At2g10940 (At2g10940/F15K19.1), Arabidopsis thaliana

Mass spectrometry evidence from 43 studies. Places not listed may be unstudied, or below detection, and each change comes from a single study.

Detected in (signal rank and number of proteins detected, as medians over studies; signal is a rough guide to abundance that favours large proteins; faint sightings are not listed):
* whole plant | #120 of 4800 (4 studies, 44 to 910)
* seedling (Arabidopsis thaliana with Actinacidiphila bryophytorum) | #140 of 2400 (1 study)
* leaf | #160 of 2100 (13 studies, middle half 82 to 260)
* seedling (Arabidopsis thaliana with Actinacidiphila cocklensis) | #170 of 2400 (1 study)
* seedling | #280 of 4500 (8 studies, middle half 200 to 780)
* shoot | #300 of 3700 (3 studies, 100 to 400)
* rosette | #240 of 1600 (3 studies, 90 to 310)
* seed | #1000 of 7800 (1 study)
* dry seed | #720 of 2800 (1 study)
* mature pollen | #1100 of 3700 (1 study)
* leaf epidermis (Arabidopsis thaliana with Fusarium graminearum) | #1200 of 3600 (1 study)
* leaf epidermis | #1400 of 3700 (1 study)

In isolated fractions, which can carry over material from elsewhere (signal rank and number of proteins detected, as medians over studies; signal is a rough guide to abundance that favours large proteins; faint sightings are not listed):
* rosette, apoplast | #11 of 820 (1 study)
* leaf nuclei, nuclear extract | #84 of 1600 (1 study)
* inflorescence, nuclei-enriched extract | #130 of 3200 (1 study)
* leaf, apoplastic fluid | #120 of 1300 (1 study)
* shoot, thylakoids | #180 of 2600 (1 study)
* seed, polysomes | #430 of 6400 (1 study)
* seed, monosomes | #1200 of 6300 (1 study)

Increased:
* seeds of Arabidopsis thaliana accession Col-0 | imbibed (48 h) vs freshly harvested seeds, polysomal fraction | 7.9x (n=3)
* whole seedlings of Arabidopsis thaliana Col-0 grown 3 days in the dark | 24 h white light vs 0 h (etiolated) | 1.5x (n=3)
* whole seedlings of Arabidopsis thaliana Col-0 grown 3 days in the dark | 48 h white light vs 0 h (etiolated) | 1.8x (n=3)
* whole seedlings of Arabidopsis thaliana Col-0 grown 3 days in the dark | 72 h white light vs 0 h (etiolated) | 1.7x (n=3)
* whole seedlings of Arabidopsis thaliana Col-0 grown 3 days in the dark | 96 h white light vs 0 h (etiolated) | 1.7x (n=3)

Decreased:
* leaves of mature rosette of Arabidopsis thaliana | ciaf1-1 mutant vs wild type Col-0 | 1.4x (n=2)
* rosette leaves of hydroponically grown Arabidopsis thaliana Col-0 plants | simultaneous copper and iron deficiency vs control | 2x (n=4)
* leaves of 28-day-old Arabidopsis thaliana plants | pNHP1 line vs wild type | 1.9x (n=3)
* leaves of 28-day-old Arabidopsis thaliana plants | pNHP2 line vs wild type | 1.6x (n=3)
* rof1 rof2 double mutant Arabidopsis thaliana seedlings vs wild-type Arabidopsis thaliana seedlings | rof1 rof2 double mutant vs wild type, both at 22 °C | 1.5x (n=3)
* whole Arabidopsis thaliana plants | var1-1 mutant vs wild type, under cold stress at 12 °C | 2.3x (n=3)
* Arabidopsis thaliana Col-0 plants | carbon starvation vs control with carbon | 2.4x (n=4)
* Arabidopsis thaliana Col-0 plants | nitrogen starvation vs control with nitrogen | 2.5x (n=4)
* Arabidopsis thaliana plants | carbon starvation vs control with carbon, in atg5 knockout | 2.7x (n=4)
* Arabidopsis thaliana plants | nitrogen starvation vs control with nitrogen, in atg5 knockout | 3.6x (n=4); this study has 4 more such comparisons

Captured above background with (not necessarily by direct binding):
* anti-GFP pull-downs from Arabidopsis thaliana seedlings | GFP-FREE1 pull-down vs GFP alone | quantified only in GFP-FREE1 (n=3)
* streptavidin pull-downs from 7-day-old Arabidopsis thaliana seedlings expressing TurboID-Venus-ROP6 vs streptavidin pull-downs from 7-day-old Arabidopsis thaliana seedlings expressing TurboID-YFP | TurboID-ROP6 pull-down vs TurboID-YFP alone, both mock-treated | quantified only in ROP6 mock (n=3)